== Protein content of mouse hippocampus on a control diet (1 to 268 of 1342) ==

Hippocampus was dissected from adult male C57BL/6 mice that had eaten a standard control diet (12% of calories from fat) for 20 weeks and were not stressed. These animals are the unstressed, control-diet reference group in a study of chronic restraint stress combined with a Western-style diet. Proteins were identified by label-free tandem mass spectrometry, and abundance was estimated from spectral counts (emPAI).

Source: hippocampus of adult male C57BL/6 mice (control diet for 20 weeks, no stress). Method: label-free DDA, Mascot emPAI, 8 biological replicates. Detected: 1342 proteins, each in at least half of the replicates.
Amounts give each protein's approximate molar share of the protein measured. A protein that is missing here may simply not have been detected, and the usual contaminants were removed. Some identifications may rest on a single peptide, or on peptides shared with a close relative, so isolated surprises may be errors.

1. Basp1 – Brain acid soluble protein 1 [Q91XV3]: 1.3%
2. Tuba1a – Tubulin alpha-1A chain [P68369]: 0.89%, detected in 7 of 8
3. Snca – Alpha-synuclein [O55042]: 0.88%
4. Ywhae – 14-3-3 protein epsilon [P62259]: 0.83%
5. Ywhag – 14-3-3 protein gamma [P61982]: 0.73%
6. Tuba4a – Tubulin alpha-4A chain [P68368]: 0.7%
7. Mt3 – Metallothionein-3 [P28184]: 0.68%
8. Cend1 – Cell cycle exit and neuronal differentiation protein 1 [Q9JKC6]: 0.67%
9. Calm1 – Calmodulin-1 [P0DP26]: 0.65%
10. Park7 – Parkinson disease protein 7 homolog [Q99LX0]: 0.65%
11. Ckb – Creatine kinase B-type [Q04447]: 0.63%
12. Stmn1 – Stathmin [P54227]: 0.62%
13. Ywhah – 14-3-3 protein eta [P68510]: 0.62%
14. Tubb4b – Tubulin beta-4B chain [P68372]: 0.62%
15. Cfl1 – Cofilin-1 [P18760]: 0.58%
16. Tubb4a – Tubulin beta-4A chain [Q9D6F9]: 0.58%
17. Aldoa – Fructose-bisphosphate aldolase A [P05064]: 0.57%
18. Ywhab – 14-3-3 protein beta/alpha [Q9CQV8]: 0.54%
19. Tubb5 – Tubulin beta-5 chain [P99024]: 0.54%
20. Atp5pf – ATP synthase peripheral stalk subunit F6, mitochondrial [P97450]: 0.54%
21. Tubb2a – Tubulin beta-2A chain [Q7TMM9]: 0.54%
22. Atp5f1b – ATP synthase F(1) complex catalytic subunit beta, mitochondrial [P56480]: 0.53%
23. Actb – Actin, cytoplasmic 1 [P60710]: 0.52%
24. Sncb – Beta-synuclein [Q91ZZ3]: 0.51%
25. Sod1 – Superoxide dismutase [Cu-Zn] [P08228]: 0.5%
26. Ywhaz – 14-3-3 protein zeta/delta [P63101]: 0.5%
27. Ywhaq – 14-3-3 protein theta [P68254]: 0.5%
28. Ppia – Peptidyl-prolyl cis-trans isomerase A [P17742]: 0.49%
29. Dbi – Acyl-CoA-binding protein [P31786]: 0.49%
30. Pgam1 – Phosphoglycerate mutase 1 [Q9DBJ1]: 0.48%
31. Pkm – Pyruvate kinase PKM [P52480]: 0.48%
32. Hspe1 – 10 kDa heat shock protein, mitochondrial [Q64433]: 0.48%
33. Stx1b – Syntaxin-1B [P61264]: 0.47%
34. Gstm1 – Glutathione S-transferase Mu 1 [P10649]: 0.46%
35. Dpysl2 – Dihydropyrimidinase-related protein 2 [O08553]: 0.45%
36. Tubb2b – Tubulin beta-2B chain [Q9CWF2]: 0.43%, detected in 6 of 8
37. Cnp – 2',3'-cyclic-nucleotide 3'-phosphodiesterase [P16330]: 0.42%
38. Gapdh – Glyceraldehyde-3-phosphate dehydrogenase [P16858]: 0.41%
39. Atp5pd – ATP synthase peripheral stalk subunit d, mitochondrial [Q9DCX2]: 0.41%
40. Pgk1 – Phosphoglycerate kinase 1 [P09411]: 0.41%
41. Cycs – Cytochrome c, somatic [P62897]: 0.4%
42. Ppp3r1 – Calcineurin subunit B type 1 [Q63810]: 0.4%
43. Hspd1 – 60 kDa heat shock protein, mitochondrial [P63038]: 0.4%
44. Gap43 – Neuromodulin [P06837]: 0.39%
45. Arf1 – ADP-ribosylation factor 1 [P84078]: 0.39%
46. Tubb3 – Tubulin beta-3 chain [Q9ERD7]: 0.38%
47. Vsnl1 – Visinin-like protein 1 [P62761]: 0.38%
48. Hspa8 – Heat shock cognate 71 kDa protein [P63017]: 0.37%
49. Nme1 – Nucleoside diphosphate kinase A [P15532]: 0.37%
50. Atp5f1a – ATP synthase F(1) complex subunit alpha, mitochondrial [Q03265]: 0.37%
51. Gnao1 – Guanine nucleotide-binding protein G(o) subunit alpha [P18872]: 0.35%
52. Atp1a3 – Sodium/potassium-transporting ATPase subunit alpha-3 [Q6PIC6]: 0.35%
53. Napb – Beta-soluble NSF attachment protein [P28663]: 0.34%
54. Stxbp1 – Syntaxin-binding protein 1 [O08599]: 0.34%
55. Alb – Albumin [P07724]: 0.34%
56. Prdx6 – Peroxiredoxin-6 [O08709]: 0.33%
57. Eno1 – Alpha-enolase [P17182]: 0.33%
58. Hpca – Neuron-specific calcium-binding protein hippocalcin [P84075]: 0.33%
59. Arf5 – ADP-ribosylation factor 5 [P84084]: 0.33%
60. Tmsb4x – Thymosin beta-4 [P20065]: 0.33%, detected in 7 of 8
61. Nsf – Vesicle-fusing ATPase [P46460]: 0.31%
62. Rab3a – Ras-related protein Rab-3A [P63011]: 0.31%
63. Cox5a – Cytochrome c oxidase subunit 5A, mitochondrial [P12787]: 0.31%
64. Ndufa4 – Cytochrome c oxidase subunit NDUFA4 [Q62425]: 0.3%
65. Ensa – Alpha-endosulfine [P60840]: 0.3%
66. Hpcal4 – Hippocalcin-like protein 4 [Q8BGZ1]: 0.3%
67. Uqcrh – Cytochrome b-c1 complex subunit 6, mitochondrial [P99028]: 0.3%
68. Prdx1 – Peroxiredoxin-1 [P35700]: 0.3%
69. Eno2 – Gamma-enolase [P17183]: 0.29%
70. Aldoc – Fructose-bisphosphate aldolase C [P05063]: 0.29%
71. Got1 – Aspartate aminotransferase, cytoplasmic [P05201]: 0.29%
72. Slc25a4 – ADP/ATP translocase 1 [P48962]: 0.28%
73. Prdx5 – Peroxiredoxin-5, mitochondrial [P99029]: 0.27%
74. Vamp2 – Vesicle-associated membrane protein 2 [P63044]: 0.27%
75. Tufm – Elongation factor Tu, mitochondrial [Q8BFR5]: 0.26%
76. Ldhb – L-lactate dehydrogenase B chain [P16125]: 0.26%
77. Rab1b – Ras-related protein Rab-1B [Q9D1G1]: 0.26%
78. Prdx2 – Peroxiredoxin-2 [Q61171]: 0.26%
79. Rab14 – Ras-related protein Rab-14 [Q91V41]: 0.26%
80. Hsp90aa1 – Heat shock protein HSP 90-alpha [P07901]: 0.26%
81. Skp1 – S-phase kinase-associated protein 1 [Q9WTX5]: 0.26%
82. Pacsin1 – Protein kinase C and casein kinase substrate in neurons protein 1 [Q61644]: 0.26%
83. Atp1b1 – Sodium/potassium-transporting ATPase subunit beta-1 [P14094]: 0.26%
84. Pfn2 – Profilin-2 [Q9JJV2]: 0.25%
85. Atp6v1b2 – V-type proton ATPase subunit B, brain isoform [P62814]: 0.25%
86. Atp6v1a – V-type proton ATPase catalytic subunit A [P50516]: 0.25%
87. Hsp90ab1 – Heat shock protein HSP 90-beta [P11499]: 0.24%
88. Syn1 – Synapsin-1 [O88935]: 0.24%
89. Snap25 – Synaptosomal-associated protein 25 [P60879]: 0.24%
90. Aco2 – Aconitate hydratase, mitochondrial [Q99KI0]: 0.24%
91. Ldha – L-lactate dehydrogenase A chain [P06151]: 0.24%
92. Sh3gl2 – Endophilin-A1 [Q62420]: 0.23%
93. Atp1a2 – Sodium/potassium-transporting ATPase subunit alpha-2 [Q6PIE5]: 0.23%
94. Rplp2 – Large ribosomal subunit protein P2 [P99027]: 0.23%
95. Ncald – Neurocalcin-delta [Q91X97]: 0.22%
96. Ppp3ca – Protein phosphatase 3 catalytic subunit alpha [P63328]: 0.22%
97. Camkv – CaM kinase-like vesicle-associated protein [Q3UHL1]: 0.22%
98. Tceal5 – Transcription elongation factor A protein-like 5 [Q8CCT4]: 0.22%
99. Gstm5 – Glutathione S-transferase Mu 5 [P48774]: 0.22%
100. Ube2l3 – Ubiquitin-conjugating enzyme E2 L3 [P68037]: 0.21%
101. Mdh2 – Malate dehydrogenase, mitochondrial [P08249]: 0.21%
102. Gdi1 – Rab GDP dissociation inhibitor alpha [P50396]: 0.21%
103. Syn2 – Synapsin-2 [Q64332]: 0.21%
104. Ube2n – Ubiquitin-conjugating enzyme E2 N [P61089]: 0.21%
105. Cplx2 – Complexin-2 [P84086]: 0.21%
106. Sptan1 – Spectrin alpha chain, non-erythrocytic 1 [P16546]: 0.21%
107. Gng3 – Guanine nucleotide-binding protein G(I)/G(S)/G(O) subunit gamma-3 [P63216]: 0.2%
108. Gdi2 – Rab GDP dissociation inhibitor beta [Q61598]: 0.2%
109. Idh3a – Isocitrate dehydrogenase [NAD] subunit alpha, mitochondrial [Q9D6R2]: 0.2%
110. Sod2 – Superoxide dismutase [Mn], mitochondrial [P09671]: 0.2%
111. Tmsb10 – Thymosin beta-10 [Q6ZWY8]: 0.2%, detected in 5 of 8
112. Slc1a2 – Excitatory amino acid transporter 2 [P43006]: 0.2%
113. Tpi1 – Triosephosphate isomerase [P17751]: 0.2%
114. Crym – Ketimine reductase mu-crystallin [O54983]: 0.2%
115. Syt1 – Synaptotagmin-1 [P46096]: 0.2%
116. Gpd2 – Glycerol-3-phosphate dehydrogenase, mitochondrial [Q64521]: 0.19%
117. Dnm1 – Dynamin-1 [P39053]: 0.19%
118. Rab1a – Ras-related protein Rab-1A [P62821]: 0.19%
119. Atp6v1g2 – V-type proton ATPase subunit G 2 [Q9WTT4]: 0.19%
120. Nme2 – Nucleoside diphosphate kinase B [Q01768]: 0.19%
121. Tagln3 – Transgelin-3 [Q9R1Q8]: 0.19%
122. Csrp1 – Cysteine and glycine-rich protein 1 [P97315]: 0.19%
123. Crmp1 – Dihydropyrimidinase-related protein 1 [P97427]: 0.19%
124. Pdha1 – Pyruvate dehydrogenase E1 component subunit alpha, somatic form, mitochondrial [P35486]: 0.18%
125. Atp1a1 – Sodium/potassium-transporting ATPase subunit alpha-1 [Q8VDN2]: 0.18%
126. Rab2a – Ras-related protein Rab-2A [P53994]: 0.18%
127. Pea15 – Astrocytic phosphoprotein PEA-15 [Q62048]: 0.18%
128. Cltc – Clathrin heavy chain 1 [Q68FD5]: 0.18%
129. Atp6v1c1 – V-type proton ATPase subunit C 1 [Q9Z1G3]: 0.18%
130. Rab10 – Ras-related protein Rab-10 [P61027]: 0.18%
131. Tpm3 – Tropomyosin alpha-3 chain [P21107]: 0.18%
132. Pebp1 – Phosphatidylethanolamine-binding protein 1 [P70296]: 0.18%
133. Pfn1 – Profilin-1 [P62962]: 0.17%
134. Napa – Alpha-soluble NSF attachment protein [Q9DB05]: 0.17%
135. Nrgn – Neurogranin [P60761]: 0.17%
136. Pcmt1 – Protein-L-isoaspartate(D-aspartate) O-methyltransferase [P23506]: 0.17%
137. Uqcrfs1 – Cytochrome b-c1 complex subunit Rieske, mitochondrial [Q9CR68]: 0.17%
138. Rap2b – Ras-related protein Rap-2b [P61226]: 0.17%
139. Cltb – Clathrin light chain B [Q6IRU5]: 0.17%
140. Cplx1 – Complexin-1 [P63040]: 0.17%
141. Uchl1 – Ubiquitin carboxyl-terminal hydrolase isozyme L1 [Q9R0P9]: 0.17%
142. Atp6v1e1 – V-type proton ATPase subunit E 1 [P50518]: 0.17%
143. Glud1 – Glutamate dehydrogenase 1, mitochondrial [P26443]: 0.17%
144. Atp6v1f – V-type proton ATPase subunit F [Q9D1K2]: 0.17%
145. Rab3c – Ras-related protein Rab-3C [P62823]: 0.17%
146. Pdhb – Pyruvate dehydrogenase E1 component subunit beta, mitochondrial [Q9D051]: 0.16%
147. Cotl1 – Coactosin-like protein [Q9CQI6]: 0.16%
148. Sptbn1 – Spectrin beta chain, non-erythrocytic 1 [Q62261]: 0.16%
149. Eef1a1 – Elongation factor 1-alpha 1 [P10126]: 0.16%
150. Ppp2r1a – Serine/threonine-protein phosphatase 2A 65 kDa regulatory subunit A alpha isoform [Q76MZ3]: 0.16%
151. Ndufv3 – NADH dehydrogenase [ubiquinone] flavoprotein 3, mitochondrial [Q8BK30]: 0.16%
152. Calr – Calreticulin [P14211]: 0.16%
153. Tceal3 – Transcription elongation factor A protein-like 3 [Q8R0A5]: 0.16%
154. Uqcrc1 – Cytochrome b-c1 complex subunit 1, mitochondrial [Q9CZ13]: 0.16%
155. Ndufs3 – NADH dehydrogenase [ubiquinone] iron-sulfur protein 3, mitochondrial [Q9DCT2]: 0.16%
156. Prkcg – Protein kinase C gamma type [P63318]: 0.16%
157. Rab3b – Ras-related protein Rab-3B [Q9CZT8]: 0.16%
158. Gatd3 – Glutamine amidotransferase-like class 1 domain-containing protein 3, mitochondrial [Q9D172]: 0.16%
159. Atp5if1 – ATPase inhibitor, mitochondrial [O35143]: 0.15%
160. Slc25a5 – ADP/ATP translocase 2 [P51881]: 0.15%
161. Plp1 – Myelin proteolipid protein [P60202]: 0.15%
162. Sfxn3 – Sideroflexin-3 [Q91V61]: 0.15%
163. Tppp – Tubulin polymerization-promoting protein [Q7TQD2]: 0.15%
164. Napg – Gamma-soluble NSF attachment protein [Q9CWZ7]: 0.15%
165. Got2 – Aspartate aminotransferase, mitochondrial [P05202]: 0.15%
166. Mapk1 – Mitogen-activated protein kinase 1 [P63085]: 0.15%
167. Ndufs6 – NADH dehydrogenase [ubiquinone] iron-sulfur protein 6, mitochondrial [P52503]: 0.15%
168. Gpi – Glucose-6-phosphate isomerase [P06745]: 0.15%
169. Arpc4 – Actin-related protein 2/3 complex subunit 4 [P59999]: 0.15%
170. Cdc42 – Cell division control protein 42 homolog [P60766]: 0.15%
171. Vdac1 – Non-selective voltage-gated ion channel VDAC1 [Q60932]: 0.14%
172. Sucla2 – Succinate--CoA ligase [ADP-forming] subunit beta, mitochondrial [Q9Z2I9]: 0.14%
173. Camk2a – Calcium/calmodulin-dependent protein kinase type II subunit alpha [P11798]: 0.14%
174. Etfa – Electron transfer flavoprotein subunit alpha, mitochondrial [Q99LC5]: 0.14%
175. Rps28 – Small ribosomal subunit protein eS28 [P62858]: 0.14%
176. Pdia3 – Protein disulfide-isomerase A3 [P27773]: 0.14%
177. Gng2 – Guanine nucleotide-binding protein G(I)/G(S)/G(O) subunit gamma-2 [P63213]: 0.14%
178. Glul – Glutamine synthetase [P15105]: 0.14%
179. Rap1b – Ras-related protein Rap-1b [Q99JI6]: 0.14%
180. Acat1 – Acetyl-CoA acetyltransferase, mitochondrial [Q8QZT1]: 0.14%
181. Arf4 – ADP-ribosylation factor 4 [P61750]: 0.14%, detected in 5 of 8
182. Rab7a – Ras-related protein Rab-7a [P51150]: 0.14%
183. Mt1 – Metallothionein-1 [P02802]: 0.14%
184. Anxa5 – Annexin A5 [P48036]: 0.14%
185. Gpm6a – Neuronal membrane glycoprotein M6-a [P35802]: 0.14%
186. Dstn – Destrin [Q9R0P5]: 0.14%
187. Nudt3 – Diphosphoinositol polyphosphate phosphohydrolase 1 [Q9JI46]: 0.14%
188. Pygb – Glycogen phosphorylase, brain form [Q8CI94]: 0.14%
189. Hspa5 – Endoplasmic reticulum chaperone BiP [P20029]: 0.13%
190. Stx1a – Syntaxin-1A [O35526]: 0.13%
191. Ppp3cb – Serine/threonine-protein phosphatase 2B catalytic subunit beta isoform [P48453]: 0.13%
192. Atp2b1 – Plasma membrane calcium-transporting ATPase 1 [G5E829]: 0.13%
193. Eif5a – Eukaryotic translation initiation factor 5A-1 [P63242]: 0.13%
194. Thy1 – Thy-1 membrane glycoprotein [P01831]: 0.13%
195. Ndufc2 – NADH dehydrogenase [ubiquinone] 1 subunit C2 [Q9CQ54]: 0.13%
196. Gpd1 – Glycerol-3-phosphate dehydrogenase [NAD(+)], cytoplasmic [P13707]: 0.13%
197. Ckmt1 – Creatine kinase U-type, mitochondrial [P30275]: 0.13%
198. Stip1 – Stress-induced-phosphoprotein 1 [Q60864]: 0.13%
199. Dnm1l – Dynamin-1-like protein [Q8K1M6]: 0.13%
200. Vcp – Transitional endoplasmic reticulum ATPase [Q01853]: 0.13%
201. Apoe – Apolipoprotein E [P08226]: 0.13%
202. Uqcrb – Cytochrome b-c1 complex subunit 7 [Q9D855]: 0.13%
203. Rab5c – Ras-related protein Rab-5C [P35278]: 0.13%
204. Fh – Fumarate hydratase, mitochondrial [P97807]: 0.13%
205. Oxct1 – Succinyl-CoA:3-ketoacid coenzyme A transferase 1, mitochondrial [Q9D0K2]: 0.13%
206. Abat – 4-aminobutyrate aminotransferase, mitochondrial [P61922]: 0.13%
207. Arpc2 – Actin-related protein 2/3 complex subunit 2 [Q9CVB6]: 0.13%
208. Tpm1 – Tropomyosin alpha-1 chain [P58771]: 0.12%
209. Oxr1 – Oxidation resistance protein 1 [Q4KMM3]: 0.12%
210. Hk1 – Hexokinase-1 [P17710]: 0.12%
211. Ndufa6 – NADH dehydrogenase [ubiquinone] 1 alpha subcomplex subunit 6 [Q9CQZ5]: 0.12%
212. Rab35 – Ras-related protein Rab-35 [Q6PHN9]: 0.12%
213. Syp – Synaptophysin [Q62277]: 0.12%
214. Gnai1 – Guanine nucleotide-binding protein G(i) subunit alpha-1 [B2RSH2]: 0.12%
215. Camk2b – Calcium/calmodulin-dependent protein kinase type II subunit beta [P28652]: 0.12%
216. Asrgl1 – Isoaspartyl peptidase/L-asparaginase [Q8C0M9]: 0.12%
217. Septin5 – Septin-5 [Q9Z2Q6]: 0.12%
218. Tuba8 – Tubulin alpha-8 chain [Q9JJZ2]: 0.12%, detected in 4 of 8
219. Eef1a2 – Elongation factor 1-alpha 2 [P62631]: 0.12%
220. Psma1 – Proteasome subunit alpha type-1 [Q9R1P4]: 0.12%
221. Rab3d – Ras-related protein Rab-3D [P35276]: 0.12%, detected in 7 of 8
222. Ndufa12 – NADH dehydrogenase [ubiquinone] 1 alpha subcomplex subunit 12 [Q7TMF3]: 0.12%
223. Dnajc5 – DnaJ homolog subfamily C member 5 [P60904]: 0.12%
224. Pcp4 – Calmodulin regulator protein PCP4 [P63054]: 0.12%
225. Dctn2 – Dynactin subunit 2 [Q99KJ8]: 0.12%
226. Glo1 – Lactoylglutathione lyase [Q9CPU0]: 0.12%
227. Gnaq – Guanine nucleotide-binding protein G(q) subunit alpha [P21279]: 0.12%
228. Pcbp1 – Poly(rC)-binding protein 1 [P60335]: 0.12%
229. Ndufv2 – NADH dehydrogenase [ubiquinone] flavoprotein 2, mitochondrial [Q9D6J6]: 0.12%
230. Ak1 – Adenylate kinase isoenzyme 1 [Q9R0Y5]: 0.12%
231. Cox5b – Cytochrome c oxidase subunit 5B, mitochondrial [P19536]: 0.12%
232. Ap2b1 – AP-2 complex subunit beta [Q9DBG3]: 0.12%
233. Bin1 – Myc box-dependent-interacting protein 1 [O08539]: 0.12%
234. Amph – Amphiphysin [Q7TQF7]: 0.12%
235. Hspa4 – Heat shock 70 kDa protein 4 [Q61316]: 0.12%
236. Cyc1 – Cytochrome c1, heme protein, mitochondrial [Q9D0M3]: 0.11%
237. Rab6b – Ras-related protein Rab-6B [P61294]: 0.11%
238. Mdh1 – Malate dehydrogenase, cytoplasmic [P14152]: 0.11%
239. Slc25a22 – Mitochondrial glutamate carrier 1 [Q9D6M3]: 0.11%
240. Cs – Citrate synthase, mitochondrial [Q9CZU6]: 0.11%
241. Slc25a3 – Phosphate carrier protein, mitochondrial [MPCP_MOUSE]: 0.11%
242. Cmpk1 – UMP-CMP kinase [Q9DBP5]: 0.11%
243. Acta2 – Actin, aortic smooth muscle [P62737]: 0.11%, detected in 5 of 8
244. Etfb – Electron transfer flavoprotein subunit beta [Q9DCW4]: 0.11%
245. Clta – Clathrin light chain A [O08585]: 0.11%
246. Bsg – Basigin [P18572]: 0.11%
247. Fabp3 – Fatty acid-binding protein, heart [P11404]: 0.11%
248. Uba1 – Ubiquitin-like modifier-activating enzyme 1 [Q02053]: 0.11%
249. Rps3 – Small ribosomal subunit protein uS3 [P62908]: 0.11%
250. Map1a – Microtubule-associated protein 1A [Q9QYR6]: 0.11%
251. Wdr1 – WD repeat-containing protein 1 [O88342]: 0.11%
252. Anxa6 – Annexin A6 [P14824]: 0.11%
253. Map2 – Microtubule-associated protein 2 [P20357]: 0.11%
254. Idh3g – Isocitrate dehydrogenase [NAD] subunit gamma 1, mitochondrial [P70404]: 0.11%
255. Ndufa8 – NADH dehydrogenase [ubiquinone] 1 alpha subcomplex subunit 8 [Q9DCJ5]: 0.11%
256. Uqcrc2 – Cytochrome b-c1 complex subunit 2, mitochondrial [Q9DB77]: 0.11%
257. Hspa9 – Stress-70 protein, mitochondrial [GRP75_MOUSE]: 0.11%
258. Hspa2 – Heat shock-related 70 kDa protein 2 [P17156]: 0.1%
259. Calb1 – Calbindin [P12658]: 0.1%
260. Pfkm – ATP-dependent 6-phosphofructokinase, muscle type [P47857]: 0.1%
261. Cap1 – Adenylyl cyclase-associated protein 1 [P40124]: 0.1%
262. Rab5a – Ras-related protein Rab-5A [Q9CQD1]: 0.1%
263. Epb41l3 – Band 4.1-like protein 3 [Q9WV92]: 0.1%
264. Cox7c – Cytochrome c oxidase subunit 7C, mitochondrial [P17665]: 0.1%
265. Slc25a12 – Calcium-binding mitochondrial carrier protein Aralar1 [CMC1_MOUSE]: 0.1%
266. Tkt – Transketolase [P40142]: 0.1%
267. Ndrg2 – Protein NDRG2 [Q9QYG0]: 0.1%
268. Glod4 – Glyoxalase domain-containing protein 4 [Q9CPV4]: 0.1%

The most abundant proteins are typical of neurons and their synapses: brain acid soluble protein 1, alpha- and beta-synuclein, several 14-3-3 isoforms, tubulins, syntaxin-1B and neuromodulin (Gap43). The myelin enzyme CNPase reflects oligodendrocytes. Hemoglobin chains rank high because blood is retained in the dissected tissue.